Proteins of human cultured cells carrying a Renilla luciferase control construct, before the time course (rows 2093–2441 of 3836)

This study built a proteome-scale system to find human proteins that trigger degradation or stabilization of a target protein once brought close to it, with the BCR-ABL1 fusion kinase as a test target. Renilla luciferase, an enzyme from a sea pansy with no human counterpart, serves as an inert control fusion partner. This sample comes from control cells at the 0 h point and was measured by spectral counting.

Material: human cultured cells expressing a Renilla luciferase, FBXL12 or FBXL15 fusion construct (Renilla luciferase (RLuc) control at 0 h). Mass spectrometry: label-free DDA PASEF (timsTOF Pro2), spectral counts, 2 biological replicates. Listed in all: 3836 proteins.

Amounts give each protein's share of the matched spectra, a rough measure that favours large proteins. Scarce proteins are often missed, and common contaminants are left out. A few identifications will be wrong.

TRAFD1: 94 ppm; NELFB: 94 ppm; OGA: 94 ppm; PCNP: 94 ppm; PDCD2L: 94 ppm; LZIC: 94 ppm; VIRMA: 94 ppm; CCNK: 94 ppm; SNAP23: 94 ppm; PHPT1: 94 ppm; AUP1: 94 ppm; ACOT13: 94 ppm; NELFE: 94 ppm; ICAM1: 94 ppm; CTNNA1: 94 ppm; YTHDC2: 94 ppm; BCL2L13: 94 ppm; CTPS2: 94 ppm; EXOSC2: 94 ppm; MTOR: 94 ppm; IMPA1: 94 ppm; PPAN: 93 ppm; KIF22: 93 ppm; CYP51A1: 93 ppm; ARRB1: 93 ppm; DCAF7: 93 ppm; LSM12: 93 ppm; M6PR: 93 ppm.
RIPK1: 93 ppm; CSNK1A1: 93 ppm; TTC27: 93 ppm; PYGB: 93 ppm; SEC61A1: 93 ppm; ANKMY2: 93 ppm; ATG4B: 93 ppm; CTSA: 93 ppm; HEBP2: 93 ppm; CLASP1: 93 ppm; IST1: 93 ppm; SORT1: 93 ppm; HIBCH: 93 ppm; DHCR24: 93 ppm; KLC1: 93 ppm; IMP3: 93 ppm; FKBP2: 93 ppm; FXR2: 93 ppm; UQCRB: 93 ppm; DPM1: 93 ppm; FLII: 93 ppm; PPP4R1: 93 ppm; BLTP3A: 93 ppm; TFIP11: 93 ppm; BRD4: 93 ppm; WDR26: 93 ppm; ARF5: 93 ppm; PCYOX1: 93 ppm.
RAB6A: 93 ppm; ILKAP: 93 ppm; CLPB: 93 ppm; METTL2B: 89 ppm; IFI35: 89 ppm; BUD23: 89 ppm; PRIM1: 89 ppm; ERAP1: 89 ppm; GIGYF2: 89 ppm; NELFA: 89 ppm; HIRA: 89 ppm; JMJD6: 89 ppm; AK6: 89 ppm; TATDN1: 89 ppm; KGD4: 89 ppm; SUMF2: 89 ppm; MAGI1: 89 ppm; TRNT1: 89 ppm; TACO1: 89 ppm; MIX23: 89 ppm; GNPNAT1: 89 ppm; NPC2: 89 ppm; LARP7: 89 ppm; PRKAR2A: 89 ppm; UFM1: 89 ppm; SLC25A22: 89 ppm; TRAF2: 89 ppm; CPPED1: 89 ppm.
CAVIN2: 89 ppm; NIPSNAP2: 89 ppm; GTF2F1: 89 ppm; ELOB: 89 ppm; GSK3A: 89 ppm; RUFY1: 89 ppm; MACROD1: 89 ppm; HTATIP2: 89 ppm; MYO6: 89 ppm; ATP6V0C: 89 ppm; CASP6: 88 ppm; DDX52: 88 ppm; LIMA1: 88 ppm; FN3K: 88 ppm; SMARCD2: 88 ppm; INPPL1: 88 ppm; KPNA1: 88 ppm; HCCS: 88 ppm; CDK9: 88 ppm; LAMP2: 88 ppm; PREPL: 84 ppm; UBXN7: 84 ppm; RCL1: 84 ppm; CHD1: 84 ppm; PPP1R18: 84 ppm; FN3KRP: 84 ppm; RAB3IL1: 84 ppm; NSA2: 84 ppm.
STAMBP: 84 ppm; NDUFB6: 84 ppm; PPT2: 84 ppm; NIF3L1: 84 ppm; CBFB: 84 ppm; PCYT1A: 84 ppm; MRPL46: 84 ppm; CDK4: 84 ppm; OTUD6B: 84 ppm; TRMT6: 84 ppm; ABI1: 84 ppm; SLC29A1: 84 ppm; COX6C: 84 ppm; EML2: 84 ppm; TTI1: 84 ppm; PIP4K2C: 84 ppm; GADD45GIP1: 84 ppm; SAMHD1: 84 ppm; YY1: 84 ppm; RRP15: 84 ppm; METTL13: 84 ppm; MTIF2: 84 ppm; SDF4: 84 ppm; COPZ1: 84 ppm; IMP4: 84 ppm; STT3B: 84 ppm; EHD4: 84 ppm; UBE4A: 84 ppm.
HS2ST1: 84 ppm; STXBP1: 84 ppm; CBFA2T3: 84 ppm; SUMO2: 84 ppm; TBCC: 84 ppm; FADS1: 84 ppm; EXOSC1: 84 ppm; RBBP6: 84 ppm; SPTLC2: 84 ppm; PPP1R14A: 84 ppm; TMED7: 84 ppm; PDCL3: 84 ppm; LDB1: 84 ppm; SPR: 84 ppm; ZFPL1: 84 ppm; HLTF: 84 ppm; MRPS30: 84 ppm; ILK: 84 ppm; MTPN: 84 ppm; ZNF428: 84 ppm; MRPS23: 84 ppm; SLC25A12: 84 ppm; RING1: 84 ppm; CPT1A: 83 ppm; RTRAF: 83 ppm; MRPL37: 83 ppm; RBBP5: 83 ppm; BCAS2: 83 ppm.
TMED2: 83 ppm; DYNLT1: 83 ppm; UTP25: 83 ppm; NT5C2: 83 ppm; AKT1: 83 ppm; LANCL1: 83 ppm; NUBP1: 79 ppm; WDR70: 79 ppm; ACAP2: 79 ppm; TM9SF2: 79 ppm; SH3BP1: 79 ppm; HEXIM1: 79 ppm; LSG1: 79 ppm; MRPL38: 79 ppm; RRP7A: 79 ppm; CNOT10: 79 ppm; MRPS5: 79 ppm; LYPLAL1: 79 ppm; BAG3: 79 ppm; CELF2: 79 ppm; RPS6KA1: 79 ppm; PPP4C: 79 ppm; STRN: 79 ppm; ATL2: 79 ppm; WASHC4: 79 ppm; DCUN1D5: 79 ppm; ANAPC1: 79 ppm; REXO4: 79 ppm.
PTMS: 79 ppm; PTPRC: 79 ppm; ARAP1: 79 ppm; UPF2: 79 ppm; MMUT: 79 ppm; SUZ12: 79 ppm; HDGFL2: 79 ppm; CFAP298: 79 ppm; KEAP1: 79 ppm; CMIP: 79 ppm; SREK1: 79 ppm; DCPS: 79 ppm; ITGA5: 79 ppm; TMEM165: 79 ppm; SSX2: 79 ppm; UFSP2: 79 ppm; ABCD3: 79 ppm; MRPL45: 79 ppm; RCC1L: 79 ppm; CCDC86: 79 ppm; DTYMK: 79 ppm; AP1S1: 79 ppm; BAX: 79 ppm; POLA1: 79 ppm; DRG2: 79 ppm; THOC3: 79 ppm; IPO9: 79 ppm; CPNE1: 79 ppm.
PANK4: 79 ppm; HIKESHI: 79 ppm; ARFGAP1: 79 ppm; MRPL13: 79 ppm; NUDT3: 79 ppm; FKBP15: 79 ppm; SMAP: 79 ppm; FANCI: 79 ppm; INTS14: 79 ppm; ISY1: 79 ppm; RPUSD2: 79 ppm; LAMTOR1: 79 ppm; NDUFAF3: 78 ppm; CHMP2A: 78 ppm; GNAS: 78 ppm; CKS1B: 78 ppm; HGS: 78 ppm; LAMTOR2: 78 ppm; LSM14A: 78 ppm; NES: 78 ppm; ARF6: 78 ppm; GHITM: 78 ppm; CCDC6: 74 ppm; MYADM: 74 ppm; TAB1: 74 ppm; SUCLA2: 74 ppm; CAMK2G: 74 ppm; TJP2: 74 ppm.
SHC1: 74 ppm; SCYL2: 74 ppm; RHOC: 74 ppm; PXN: 74 ppm; MAZ: 74 ppm; GTF2B: 74 ppm; NDUFB5: 74 ppm; TMX2: 74 ppm; ATP6V1D: 74 ppm; TBPL1: 74 ppm; HEXA: 74 ppm; SLC27A2: 74 ppm; UHRF1: 74 ppm; MLH1: 74 ppm; CALB1: 74 ppm; ZNF787: 74 ppm; CETN2: 74 ppm; SELENOH: 74 ppm; AAR2: 74 ppm; PAAF1: 74 ppm; SLK: 74 ppm; KYAT3: 74 ppm; PDCD4: 74 ppm; DYNLRB1: 74 ppm; MRPS16: 74 ppm; COA6: 74 ppm; PEX14: 74 ppm; ZMYND8: 74 ppm.
MAP4K4: 74 ppm; RDH11: 74 ppm; LIMS1: 74 ppm; APOOL: 74 ppm; UBL4A: 74 ppm; H1-10: 74 ppm; EMC8: 74 ppm; TIMM17A: 74 ppm; GNS: 74 ppm; NRAS: 74 ppm; POLR3A: 74 ppm; RBM34: 74 ppm; PLBD2: 74 ppm; GPAT4: 74 ppm; EGLN1: 74 ppm; C11orf98: 74 ppm; STAU2: 74 ppm; CDC27: 74 ppm; ARMC1: 74 ppm; LNPK: 74 ppm; WDR4: 74 ppm; ENOPH1: 74 ppm; INTS3: 74 ppm; DNAJB6: 74 ppm; RDH10: 74 ppm; EZH2: 74 ppm; GGH: 74 ppm; CORO1A: 74 ppm.
SRPK2: 74 ppm; POLR2E: 73 ppm; KNSTRN: 73 ppm; IFT25: 73 ppm; PPP1R9B: 69 ppm; NOL7: 69 ppm; RSU1: 69 ppm; ATP6V0A2: 69 ppm; YTHDF1: 69 ppm; PTPN12: 69 ppm; CHP1: 69 ppm; OSBPL3: 69 ppm; SMNDC1: 69 ppm; TXNDC9: 69 ppm; CHAF1A: 69 ppm; POLD2: 69 ppm; INTS9: 69 ppm; SULT1A1: 69 ppm; CHAF1B: 69 ppm; PLCB3: 69 ppm; GCSH: 69 ppm; DUSP12: 69 ppm; CDKN2AIP: 69 ppm; NT5C3A: 69 ppm; ZCCHC3: 69 ppm; KIF14: 69 ppm; BIRC6: 69 ppm; CTU2: 69 ppm.
DDX47: 69 ppm; RNASEH2A: 69 ppm; NOP10: 69 ppm; LRRFIP1: 69 ppm; MBD3: 69 ppm; TMEM205: 69 ppm; ZNF512: 69 ppm; RAB24: 69 ppm; UPF3B: 69 ppm; HDAC6: 69 ppm; CNPY3: 69 ppm; MYDGF: 69 ppm; FOXK1: 69 ppm.